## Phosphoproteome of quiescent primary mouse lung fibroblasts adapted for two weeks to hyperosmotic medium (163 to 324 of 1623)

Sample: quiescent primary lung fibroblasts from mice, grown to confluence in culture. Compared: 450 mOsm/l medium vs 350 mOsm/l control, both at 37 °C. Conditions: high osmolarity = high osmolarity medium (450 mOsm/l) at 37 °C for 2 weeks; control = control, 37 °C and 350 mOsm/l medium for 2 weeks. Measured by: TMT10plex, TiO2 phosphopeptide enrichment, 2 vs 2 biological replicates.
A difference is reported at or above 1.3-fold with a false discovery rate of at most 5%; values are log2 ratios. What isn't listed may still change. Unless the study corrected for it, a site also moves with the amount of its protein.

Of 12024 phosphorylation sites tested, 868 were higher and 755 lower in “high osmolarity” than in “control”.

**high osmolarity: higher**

| gene name | site | accession | name | log2 ratio |
| --- | --- | --- | --- | --- |
| Map3k2 | S153 | Q61083 | Mitogen-activated protein kinase kinase kinase 2 | +1.1 |
| Epb4.1l3 | S96 | A7YY80 | Band 4.1-like protein 3 | +1.0 |
| Id4 | S5 | P41139 | DNA-binding protein inhibitor ID-4 | +1.0 |
| Akap13 | S1892 | E9Q394 | A-kinase anchor protein 13 | +1.0 |
| Maged2 | S197 | Q99PB4 | Melanoma-associated antigen D1 | +1.0 |
| Nt5c2 | S511 | Q3V1L4 | Cytosolic purine 5'-nucleotidase | +1.0 |
| Hectd1 | S633 | Q69ZR2 | E3 ubiquitin-protein ligase HECTD1 | +1.0 |
| Bcl6 | S405 | P41183 | B-cell lymphoma 6 protein homolog | +1.0 |
| Tcirg1 | S684 | Q9JL12 | V-type proton ATPase subunit a | +1.0 |
| Clasp1 | S246 | Q80TV8 | CLIP-associating protein 1 | +1.0 |
| Basp1 | S218 | Q91XV3 | Brain acid soluble protein 1 | +1.0 |
| Rptor | S722 | Q8K4Q0 | Regulatory-associated protein of mTOR | +1.0 |
| Ahnak | S2948 | E9Q616 | AHNAK nucleoprotein | +1.0 |
| Dclk1 | S307 | Q9JLM8 | Serine/threonine-protein kinase DCLK1 | +1.0 |
| Bsdc1 | S341 | Q80Y55 | BSD domain-containing protein 1 | +1.0 |
| Zfp36l2 | S127 | P23949 | mRNA decay activator protein ZFP36L2 | +1.0 |
| Tjp1 | Y1521 | P39447 | Tight junction protein 1 | +1.0 |
| Cep170 | S1200 | Q6A065 | Centrosomal protein of 170 kDa | +1.0 |
| Tjp2 | S960 | Q9Z0U1 | Tight junction protein ZO-2 | +1.0 |
| Irs2 | S556 | P81122 | Insulin receptor substrate 2 | +1.0 |
| Ensa | S108 | P60840 | Alpha-endosulfine | +1.0 |
| Ptpn13 | S1002 | Q64512 | Tyrosine-protein phosphatase non-receptor type 13 | +1.0 |
| Smpd3 | S208 | Q9JJY3 | Sphingomyelin phosphodiesterase 3 | +1.0 |
| Hsph1 | S852 | Q61699 | Heat shock protein 105 kDa | +1.0 |
| Vcan | S1610 | Q62059 | Versican core protein | +1.0 |
| Cavin1 | S38 | O54724 | Caveolae-associated protein 1 | +1.0 |
| Layn | S286 | Q8C351 | Layilin | +1.0 |
| Ddhd2 | S447 | Q80Y98 | Triacylglycerol hydrolase DDHD2 | +1.0 |
| Nisch | S1373 | Q80TM9 | Nischarin | +1.0 |
| Ajuba | S147 | Q91XC0 | LIM domain-containing protein ajuba | +1.0 |
| Pxn | Y118 | Q8VI36 | Paxillin | +1.0 |
| Acly | S455 | Q91V92 | ATP-citrate synthase | +1.0 |
| Sec22b | S137 | O08547 | Vesicle-trafficking protein SEC22b | +1.0 |
| Nhsl3 | S339 | A2A7S8 | NHS-like protein 3 | +1.0 |
| Flii | S436 | Q9JJ28 | Protein flightless-1 homolog | +1.0 |
| Ndrg1 | T366 and/or S367 | Q62433 | Protein NDRG1 | +1.0 |
| Ero1l | S121 | Q4FK57 | ERO1-like protein alpha | +1.0 |
| Flt4 | S953 | P35917 | Receptor protein-tyrosine kinase | +1.0 |
| Palmd | S252 | Q9JHU2 | Palmdelphin | +1.0 |
| Crybg1 | S507 and/or T511 | E9PVP1 | Crystallin beta-gamma domain containing 1 | +1.0 |
| Ndrg1 | S342 | Q62433 | Protein NDRG1 | +0.9 |
| Mcoln1 | S547 | Q99J21 | Mucolipin-1 | +0.9 |
| Gng12 | S49 | Q9DAS9 | Guanine nucleotide-binding protein G(I)/G(S)/G(O) subunit gamma-12 | +0.9 |
| Stat3 | Y705 | P42227 | Signal transducer and activator of transcription | +0.9 |
| Eps8l2 | S242 | Q99K30 | Epidermal growth factor receptor kinase substrate 8-like protein 2 | +0.9 |
| Raph1 | S197 | F2Z3U3 | Ras association (RalGDS/AF-6) and pleckstrin homology domains 1 | +0.9 |
| Snrk | S569 | Q8VDU5 | SNF-related serine/threonine-protein kinase | +0.9 |
| Tbc1d9b | S1090 | Q5SVR0 | TBC1 domain family member 9B | +0.9 |
| Marcksl1 | S135 | P28667 | MARCKS-related protein | +0.9 |
| Eps15l1 | S49 | Q60902 | Epidermal growth factor receptor substrate 15-like 1 | +0.9 |
| Lipe | S559 | P54310 | Hormone-sensitive lipase | +0.9 |
| Cavin1 | T40 | O54724 | Caveolae-associated protein 1 | +0.9 |
| Ampd3 | S87 | O08739 | AMP deaminase 3 | +0.9 |
| Cep170 | S1229 and/or S1231 | Q6A065 | Centrosomal protein of 170 kDa | +0.9 |
| Svil | S857 | Q8K4L3 | Supervillin | +0.9 |
| Cysltr1 | S341 | Q99JA4 | Cysteinyl leukotriene receptor 1 | +0.9 |
| Per1 | S687 | O35973 | Period circadian protein homolog 1 | +0.9 |
| Cln3 | S14 | Q61124 | Battenin | +0.9 |
| Rbmxl1 | S323 | Q91VM5 | RNA binding motif protein, X-linked-like-1 | +0.9 |
| Mtfr1l | S38 | Q9CWE0 | Mitochondrial fission regulator 1-like | +0.9 |
| Cep170 | S1195 and/or S1202 | Q6A065 | Centrosomal protein of 170 kDa | +0.9 |
| Eif5 | Y403 | P59325 | Eukaryotic translation initiation factor 5 | +0.9 |
| Mylk | S602 | Q6PDN3 | Myosin light chain kinase, smooth muscle | +0.9 |
| Dennd5b | T1062 | A2RSQ0 | DENN domain-containing protein 5B | +0.9 |
| Ppp1r12a | S666 | Q9DBR7 | Protein phosphatase 1 regulatory subunit 12A | +0.9 |
| Cdc42ep1 | S207 | Q91W92 | Cdc42 effector protein 1 | +0.9 |
| Hivep2 | S2067 | Q3UHF7 | Transcription factor HIVEP2 | +0.9 |
| Srrm2 | S1825 | Q8BTI8 | Serine/arginine repetitive matrix protein 2 | +0.9 |
| Luc7l2 | S384 | Q7TNC4 | Putative RNA-binding protein Luc7-like 2 | +0.9 |
| Fyco1 | T372 | Q8VDC1 | FYVE and coiled-coil domain-containing protein 1 | +0.9 |
| Osbp | S377 | Q3B7Z2 | Oxysterol-binding protein 1 | +0.9 |
| Ctnnal1 | S373 | O88327 | Alpha-catulin | +0.9 |
| Vipas39 | S122 | Q8BGQ1 | Spermatogenesis-defective protein 39 homolog | +0.9 |
| Ndrg1 | S2 | Q62433 | Protein NDRG1 | +0.8 |
| Ripk2 | S411 | P58801 | Receptor-interacting serine/threonine-protein kinase 2 | +0.8 |
| Rapgef6 | S1099 | B2RUJ6 | Rap guanine nucleotide exchange factor (GEF) 6 | +0.8 |
| Plcl1 | T94 | Q3USB7 | Inactive phospholipase C-like protein 1 | +0.8 |
| Gys1 | S728 | Q9Z1E4 | Glycogen [starch] synthase, muscle | +0.8 |
| Plekhm3 | S132 | Q8BM47 | Pleckstrin homology domain-containing family M member 3 | +0.8 |
| Stxbp5 | S760 | Q8K400 | Syntaxin-binding protein 5 | +0.8 |
| Gab1 | S266 | Q9QYY0 | GRB2-associated-binding protein 1 | +0.8 |

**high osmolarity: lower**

| gene | site | accession | description | log2 ratio |
| --- | --- | --- | --- | --- |
| Nfxl1 | S363 | E9Q8I7 | Nuclear transcription factor, X-box binding-like 1 | -1.1 |
| Tram1 | S365 | Q91V04 | Translocating chain-associated membrane protein | -1.1 |
| Hist1h2bm | Y43 | B2RVD5 | Histone H2B | -1.1 |
| Ctsb | S216 | P10605 | Cathepsin B | -1.1 |
| Vcan | S2585 | Q62059 | Versican core protein | -1.1 |
| Lmod1 | S12 | Q8BVA4 | Leiomodin-1 | -1.0 |
| Spout1 | S378 | Q3UHX9 | 28S rRNA (uridine-N(3))-methyltransferase | -1.0 |
| Sh3kbp1 | S631 | Q8R550 | SH3 domain-containing kinase-binding protein 1 | -1.0 |
| Tmpo | S157 | Q61033 | Lamina-associated polypeptide 2, isoforms alpha/zeta | -1.0 |
| Cyr61 | S303 | Q3TX21 | Protein CYR61 | -1.0 |
| Prnpb | S43 | Q9QYT9 | Major prion protein | -1.0 |
| Ranbp2 | S2113 and/or S2117 | Q9ERU9 | E3 SUMO-protein ligase RanBP2 | -1.0 |
| Hnrnpa1 | S142 | P49312 | Heterogeneous nuclear ribonucleoprotein A1 | -1.0 |
| Ccdc86 | S283 | Q9JJ89 | Coiled-coil domain-containing protein 86 | -1.0 |
| Aldh1l2 | T213 | Q8K009 | Mitochondrial 10-formyltetrahydrofolate dehydrogenase | -1.0 |
| Thrap3 | S860 | Q569Z6 | Thyroid hormone receptor-associated protein 3 | -1.0 |
| Nes | S570 | Q6P5H2 | Nestin | -1.0 |
| Gm20425 | S163 | E9Q035 | Serotransferrin | -1.0 |
| Scel | S343 | Q9EQG3 | Sciellin | -1.0 |
| Ngdn | S142 | Q9DB96 | Neuroguidin | -1.0 |
| Cables2 | S183 and/or S200 | Q8K3M5 | CDK5 and ABL1 enzyme substrate 2 | -1.0 |
| Sorbs1 | S298 | Q62417 | Sorbin and SH3 domain-containing protein 1 | -1.0 |
| Nuf2 | S247 | Q99P69 | Kinetochore protein Nuf2 | -1.0 |
| Flnc | S955 | Q8VHX6 | Filamin-C | -1.0 |
| Sub1 | S15 | P11031 | Activated RNA polymerase II transcriptional coactivator p15 | -1.0 |
| Mphosph10 | S164 | Q810V0 | U3 small nucleolar ribonucleoprotein protein MPP10 | -1.0 |
| Mphosph10 | S172 | Q810V0 | U3 small nucleolar ribonucleoprotein protein MPP10 | -1.0 |
| Ddx21 | S245 | Q9JIK5 | Nucleolar RNA helicase 2 | -1.0 |
| Top2a | S4 | Q01320 | DNA topoisomerase 2-alpha | -1.0 |
| Itgb1 | T789 | P09055 | Integrin beta-1 | -1.0 |
| Lysmd2 | S24 | Q9D7V2 | LysM and putative peptidoglycan-binding domain-containing protein 2 | -1.0 |
| Spp1 | S209 | P10923 | Osteopontin | -1.0 |
| Nes | S169 | Q6P5H2 | Nestin | -1.0 |
| Npm1 | S241 | Q61937 | Nucleophosmin | -1.0 |
| Spp1 | S231 | P10923 | Osteopontin | -1.0 |
| Utp15 | S522 | Q8C7V3 | U3 small nucleolar RNA-associated protein 15 homolog | -1.0 |
| Sqstm1 | T269 | Q64337 | Sequestosome-1 | -1.0 |
| Hist1h1b | S17 | Q1WWK3 | Histone H1.5 | -1.0 |
| Noc2l | S673 | Q9WV70 | Nucleolar complex protein 2 homolog | -0.9 |
| Ncl | S616 | P09405 | Nucleolin | -0.9 |
| Lrrfip1 | S547 | Q3UZ39 | Leucine-rich repeat flightless-interacting protein 1 | -0.9 |
| Trim33 | S877 | Q99PP7 | E3 ubiquitin-protein ligase TRIM33 | -0.9 |
| Smarca4 | S1593 and/or S1597 | Q3TKT4 | Transcription activator BRG1 | -0.9 |
| Map1b | T1945 | P14873 | Microtubule-associated protein 1B | -0.9 |
| Sub1 | S12 | P11031 | Activated RNA polymerase II transcriptional coactivator p15 | -0.9 |
| Nfx1 | S81 | B1AY10 | Transcriptional repressor NF-X1 | -0.9 |
| Lmod1 | S550 | Q8BVA4 | Leiomodin-1 | -0.9 |
| Tpx2 | T113 | A2APB8 | Targeting protein for Xklp2 | -0.9 |
| Brca1 | S717 | P48754 | Breast cancer type 1 susceptibility protein | -0.9 |
| Nes | S894 | Q6P5H2 | Nestin | -0.9 |
| Stmn1 | S38 | P54227 | Stathmin | -0.9 |
| Nab2 | S479 | Q61127 | NGFI-A-binding protein 2 | -0.9 |
| Nfil3 | S352 | O08750 | Nuclear factor interleukin-3-regulated protein | -0.9 |
| Pdzd8 | S982 | B9EJ80 | PDZ domain-containing protein 8 | -0.9 |
| Map4 | S617 | P27546 | Microtubule-associated protein 4 | -0.9 |
| Prkar1a | S77 | Q9DBC7 | cAMP-dependent protein kinase type I-alpha regulatory subunit | -0.9 |
| Rab11fip2 | S388 | G3XA57 | Rab11 family-interacting protein 2 | -0.9 |
| Hp1bp3 | S249 | Q3TEA8 | Heterochromatin protein 1-binding protein 3 | -0.9 |
| Psip1 | S118 | Q99JF8 | PC4 and SFRS1-interacting protein | -0.9 |
| Dek | S312 | Q7TNV0 | Protein DEK | -0.9 |
| Mcm3 | S668 | P25206 | DNA helicase | -0.9 |
| Col5a2 | S1282 | Q3U962 | Collagen alpha-2(V) chain | -0.9 |
| Gnl2 | S504 | Q99LH1 | Nucleolar GTP-binding protein 2 | -0.9 |
| Tspyl2 | S504 | Q7TQI8 | Testis-specific Y-encoded-like protein 2 | -0.9 |
| Map7d1 | S519 | A2AJI0 | MAP7 domain-containing protein 1 | -0.9 |
| Rcn1 | S70 | Q05186 | Reticulocalbin-1 | -0.9 |
| Nudc | S139 | O35685 | Nuclear migration protein nudC | -0.9 |
| Top2a | T1350 | Q01320 | DNA topoisomerase 2-alpha | -0.9 |
| Znhit6 | S39 | Q3UFB2 | Box C/D snoRNA protein 1 | -0.9 |
| Hdgfl2 | S454 | Q3UMU9 | Hepatoma-derived growth factor-related protein 2 | -0.9 |
| Srsf6 | S45 | Q3TWW8 | Serine/arginine-rich splicing factor 6 | -0.9 |
| Stmn1 | S16 | P54227 | Stathmin | -0.9 |
| Anapc1 | T902 | P53995 | Anaphase-promoting complex subunit 1 | -0.9 |
| Tsg101 | T221 | Q61187 | Tumor susceptibility gene 101 protein | -0.9 |
| Wdr3 | S252 | Q8BHB4 | WD repeat-containing protein 3 | -0.9 |
| Map4 | S1046 | P27546 | Microtubule-associated protein 4 | -0.9 |
| Tmpo | T159 | Q61033 | Lamina-associated polypeptide 2, isoforms alpha/zeta | -0.9 |
| 2900026A02Rik | S823 | A0A1B0GR85 | RIKEN cDNA 2900026A02 gene | -0.9 |
| Itgb4 | S1490 | A2A863 | Integrin beta | -0.9 |
| Map1b | S1789 and/or S1793 | P14873 | Microtubule-associated protein 1B | -0.9 |
| Slc38a10 | S887 | Q5I012 | Putative sodium-coupled neutral amino acid transporter 10 | -0.9 |